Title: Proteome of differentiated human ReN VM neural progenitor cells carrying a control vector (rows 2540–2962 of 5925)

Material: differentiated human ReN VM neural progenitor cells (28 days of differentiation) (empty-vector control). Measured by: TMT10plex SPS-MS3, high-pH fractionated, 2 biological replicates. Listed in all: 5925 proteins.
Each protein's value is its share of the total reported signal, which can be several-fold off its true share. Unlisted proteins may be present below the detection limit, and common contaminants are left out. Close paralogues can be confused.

ENDOD1: 61 ppm
ACTR1B: 61 ppm
CNBP: 61 ppm, found in 1 of 2
PEX14: 61 ppm
WDR73: 61 ppm, found in 1 of 2
UCHL3: 61 ppm
MRPL2: 61 ppm
TIMM29: 61 ppm
HIP1R: 61 ppm
CCDC134: 61 ppm
MRPL15: 61 ppm
EMD: 61 ppm
MRPS30: 61 ppm
SLC12A2: 61 ppm
GDAP1L1: 61 ppm
WASHC2A: 61 ppm
TSEN15: 61 ppm
MAN1B1: 61 ppm
EPS15L1: 61 ppm
PPP1R8: 61 ppm
VPS4B: 61 ppm
GPX8: 61 ppm
KBTBD11: 61 ppm
LIN7C: 61 ppm
PRPSAP2: 61 ppm
PKN2: 61 ppm
SESN3: 61 ppm
UBTF: 61 ppm
TMA7: 60 ppm
CPSF3: 60 ppm
HDHD2: 60 ppm
ANP32E: 60 ppm
TMEM11: 60 ppm
SRRM1: 60 ppm
CETN2: 60 ppm
SPG21: 60 ppm
NAV1: 60 ppm
SEPTIN10: 60 ppm
SLC25A46: 60 ppm
OXSM: 60 ppm
GCLC: 60 ppm
PPP2R5E: 60 ppm
DFFA: 60 ppm
PNN: 60 ppm
ABCB7: 60 ppm
TRAPPC8: 60 ppm
GET4: 60 ppm
TARS2: 60 ppm
SLC44A1: 60 ppm
RRAS2: 60 ppm
SLC25A24: 60 ppm
THG1L: 60 ppm
TIMM10: 60 ppm
SLC25A25: 60 ppm
SETDB1: 60 ppm
MMGT1: 60 ppm
SNCA: 60 ppm
ERO1B: 60 ppm
RP2: 60 ppm
DCK: 59 ppm
SMARCC1: 59 ppm
CLPTM1: 59 ppm
MTCL3: 59 ppm
ZC3H14: 59 ppm
RABGGTA: 59 ppm
FAM118B: 59 ppm
YLPM1: 59 ppm
COG4: 59 ppm
DNASE2: 59 ppm
ABHD11: 59 ppm
CNOT4: 59 ppm, found in 1 of 2
NUBPL: 59 ppm
PDE12: 59 ppm
PAF1: 59 ppm
CBL: 59 ppm
GFER: 59 ppm
LZIC: 59 ppm
SEPHS1: 59 ppm
CHMP3: 59 ppm
ESYT1: 59 ppm
CAST: 59 ppm
OSGEPL1: 59 ppm
TMEM9B: 59 ppm, found in 1 of 2
ZPR1: 59 ppm
SNRPC: 58 ppm, found in 1 of 2
G3BP2: 58 ppm
PGGT1B: 58 ppm
CCT6B: 58 ppm
TOM1: 58 ppm
TBCK: 58 ppm
SH3BP4: 58 ppm
NOP56: 58 ppm
SALL2: 58 ppm
UBE4B: 58 ppm
WWC1: 58 ppm
MAP4K4: 58 ppm
MRPS6: 58 ppm
CAMLG: 58 ppm
RAB39B: 58 ppm
ISG15: 58 ppm, found in 1 of 2
CADM3: 58 ppm
SEH1L: 58 ppm
UBXN7: 58 ppm
TMEM68: 58 ppm
MAN1A2: 58 ppm
ZCCHC3: 58 ppm
CHID1: 58 ppm
RAB29: 58 ppm
IGF2BP2: 58 ppm
PAM16: 58 ppm
RTCA: 58 ppm
TPD52L2: 58 ppm
COPE: 57 ppm
ZDHHC17: 57 ppm
EDNRB: 57 ppm
ATG4B: 57 ppm
PHKB: 57 ppm
CDK4: 57 ppm
MRPL23: 57 ppm
VWA8: 57 ppm
MT-ND4: 57 ppm
TBC1D24: 57 ppm
PDCL3: 57 ppm
AGPAT4: 57 ppm
NTRK2: 57 ppm
MCM5: 57 ppm
ABCF2: 57 ppm
ELP4: 57 ppm
FSD1: 57 ppm
EIF1B: 57 ppm
MPI: 57 ppm
SCLY: 57 ppm
C19orf12: 57 ppm
TMEM231: 57 ppm
ACBD7: 57 ppm
TM7SF2: 57 ppm
SCFD2: 57 ppm
PGAP1: 57 ppm
ABR: 57 ppm
GALNS: 57 ppm
TAP2: 56 ppm
COG5: 56 ppm
MRPS10: 56 ppm
SNF8: 56 ppm
SCRN3: 56 ppm
PHF6: 56 ppm, found in 1 of 2
PSEN1: 56 ppm
PRPF4: 56 ppm
ILKAP: 56 ppm
MRPL45: 56 ppm
SYNJ2BP: 56 ppm
TRMT112: 56 ppm
ALG9: 56 ppm
CPQ: 56 ppm
DTNA: 56 ppm
VPS41: 56 ppm
COA6: 56 ppm
PTPN9: 56 ppm
DCTN6: 56 ppm
MRPL30: 56 ppm
RIMOC1: 56 ppm
TCEAL4: 56 ppm
FAF1: 56 ppm
DIAPH1: 56 ppm
PAFAH1B2: 56 ppm
MRPL50: 56 ppm
BCAT2: 56 ppm
ACTN2: 56 ppm, found in 1 of 2
AAMDC: 56 ppm
HIBADH: 56 ppm
ERO1A: 55 ppm
RPE: 55 ppm
SLC39A7: 55 ppm
PRKAR1A: 55 ppm
SLC38A7: 55 ppm
VMA21: 55 ppm
WASL: 55 ppm
DMD: 55 ppm
GOLM2: 55 ppm
RUFY1: 55 ppm
P3H1: 55 ppm
ZC3H18: 55 ppm
PDLIM4: 55 ppm
ARPC5L: 55 ppm
NUP43: 55 ppm
PRKACB: 55 ppm
MAOB: 55 ppm
CLGN: 55 ppm
SIN3A: 55 ppm
UBE2F: 55 ppm
PTPMT1: 55 ppm
BUD31: 55 ppm
SMAD4: 55 ppm
PPP6C: 55 ppm
SUOX: 55 ppm
H2AZ1: 55 ppm
ATL1: 55 ppm
BABAM1: 55 ppm
PLXNC1: 55 ppm
MECR: 54 ppm
STX4: 54 ppm
WDR77: 54 ppm
ARHGAP5: 54 ppm
CRYL1: 54 ppm
CDC5L: 54 ppm
RBM42: 54 ppm
CWC15: 54 ppm
SMAD2: 54 ppm
ACOT2: 54 ppm, found in 1 of 2
YTHDF1: 54 ppm
SLC33A1: 54 ppm
LRSAM1: 54 ppm
ARL6IP1: 54 ppm
RPP30: 54 ppm
PRPF40A: 54 ppm
FBL: 54 ppm
AGL: 54 ppm
MED16: 54 ppm
SLC39A14: 54 ppm
ANXA11: 54 ppm
B3GAT3: 54 ppm
CD99: 54 ppm
MRPL41: 54 ppm
RAD23A: 54 ppm
RBMXL3: 54 ppm, found in 1 of 2
SAR1B: 54 ppm
SORBS1: 54 ppm
RCHY1: 54 ppm
RABAC1: 54 ppm
GRIPAP1: 54 ppm
FAM98A: 54 ppm
PYCR3: 54 ppm
SIL1: 53 ppm
STARD3NL: 53 ppm
GGPS1: 53 ppm
USP48: 53 ppm
CDC73: 53 ppm
MDP1: 53 ppm
PUS1: 53 ppm
HLA-A: 53 ppm
POLR2H: 53 ppm
SEC24B: 53 ppm
RANBP3: 53 ppm
QTRT1: 53 ppm
REEP1: 53 ppm
ALDH1L2: 53 ppm
ATM: 53 ppm
FKBP15: 53 ppm
SCYL2: 53 ppm
GOLPH3: 53 ppm
LAS1L: 53 ppm
ARID1A: 53 ppm
CROT: 53 ppm
RPLP1: 53 ppm
KLC4: 53 ppm
NELFB: 53 ppm
IFI16: 53 ppm
CYRIA: 53 ppm
CKMT1A: 53 ppm
PLCD3: 53 ppm
NIT1: 53 ppm
AGTRAP: 53 ppm
HEXIM1: 53 ppm
WASH2P: 53 ppm
POLR3A: 52 ppm
ABRAXAS2: 52 ppm
NDUFAF4: 52 ppm
TP53RK: 52 ppm
GTF2F1: 52 ppm
POLR2C: 52 ppm
PRTFDC1: 52 ppm, found in 1 of 2
OGA: 52 ppm
SPECC1: 52 ppm
CMTR1: 52 ppm
ERCC4: 52 ppm
MAN2C1: 52 ppm
DES: 52 ppm, found in 1 of 2
APIP: 52 ppm
GSK3A: 52 ppm
RAB6D: 52 ppm
KIDINS220: 52 ppm
ABHD17B: 52 ppm
PPP4R3A: 52 ppm
MRPS25: 52 ppm
DBR1: 52 ppm
TIPRL: 52 ppm
NELFA: 52 ppm
ADD2: 52 ppm
ACP2: 52 ppm
CORO1A: 52 ppm
YIPF6: 52 ppm
HMGA1: 52 ppm
NFS1: 51 ppm
MAK16: 51 ppm
TLE1: 51 ppm
IPO8: 51 ppm
TST: 51 ppm
CDK11B: 51 ppm
CRB2: 51 ppm
RABL2A: 51 ppm
SLC27A4: 51 ppm
GATAD2B: 51 ppm
FHL2: 51 ppm
VPS36: 51 ppm
BIN1: 51 ppm
AP3B2: 51 ppm
CSPG5: 51 ppm
ATPAF2: 51 ppm
UBR7: 51 ppm
REEP6: 51 ppm
NECAP1: 51 ppm
PTGR1: 51 ppm
PRPF39: 51 ppm
GDPD1: 51 ppm
IFT140: 51 ppm
DIP2B: 51 ppm
ABCF3: 50 ppm
NUDT10: 50 ppm
DPP9: 50 ppm
HPCAL1: 50 ppm
CTNNBL1: 50 ppm
SPAST: 50 ppm
NOS1AP: 50 ppm
PDLIM5: 50 ppm
POLR1C: 50 ppm
NMD3: 50 ppm
ASRGL1: 50 ppm
RTL8C: 50 ppm
PHF5A: 50 ppm
NADK: 50 ppm
NME7: 50 ppm
SMARCD1: 50 ppm
HDDC2: 50 ppm
MYL6B: 50 ppm
NT5E: 50 ppm
BRCC3: 50 ppm
VARS2: 50 ppm
SEC24A: 50 ppm
EPN2: 50 ppm
VPS33B: 50 ppm
FAM234A: 50 ppm
KATNB1: 50 ppm
EXOSC2: 50 ppm
SBF1: 50 ppm
AP2S1: 50 ppm
UBR5: 50 ppm
FAM91A1: 50 ppm
PSMF1: 50 ppm
MAGI1: 50 ppm
HEMK2: 50 ppm, found in 1 of 2
VPS51: 50 ppm
HDAC6: 50 ppm
PRMT3: 50 ppm
AKT1: 50 ppm
MTX3: 50 ppm
RPS6KA3: 50 ppm
PPP3CB: 50 ppm
POLR2D: 49 ppm
SFXN4: 49 ppm
CELF1: 49 ppm, found in 1 of 2
PPP2R5A: 49 ppm
MRPS21: 49 ppm
ARHGEF7: 49 ppm
NAXD: 49 ppm
RPP40: 49 ppm
NGLY1: 49 ppm
RLIG1: 49 ppm, found in 1 of 2
ANXA4: 49 ppm
LIFR: 49 ppm
TXN2: 49 ppm
ENSA: 49 ppm, found in 1 of 2
TMEM104: 49 ppm
QSOX2: 49 ppm
GPR89B: 49 ppm
TACC1: 49 ppm
XXYLT1: 49 ppm
PPP1R14B: 49 ppm
ARHGAP17: 49 ppm
ZMYM2: 49 ppm
CSTF3: 49 ppm
KIAA2013: 49 ppm
GLIPR2: 49 ppm
HEBP1: 49 ppm
PPIL4: 49 ppm
SCYL1: 49 ppm
CHMP5: 49 ppm
GLUD2: 49 ppm
PAK1IP1: 49 ppm
CCDC88A: 49 ppm
PI4KB: 49 ppm
VPS13A: 49 ppm
WDR35: 49 ppm
CDC34: 49 ppm
COG3: 49 ppm
C4A: 49 ppm
TMEM128: 49 ppm
SPNS1: 49 ppm
CPNE2: 49 ppm
CALCOCO1: 49 ppm
VPS8: 49 ppm
TAMM41: 49 ppm
GSTT2B: 49 ppm
BAG5: 49 ppm
VAT1L: 49 ppm
CC2D1A: 48 ppm
PSMB4: 48 ppm
TUBGCP2: 48 ppm
AKAP17A: 48 ppm
KIF2A: 48 ppm
PDXDC1: 48 ppm
RRP1B: 48 ppm
UNK: 48 ppm
CHCHD6: 48 ppm
USP11: 48 ppm
DGLUCY: 48 ppm
RRP9: 48 ppm
ESYT2: 48 ppm
MIEF1: 48 ppm
TGFBRAP1: 48 ppm
GYS1: 48 ppm
GLMN: 48 ppm
ELAC2: 48 ppm
STX17: 48 ppm, found in 1 of 2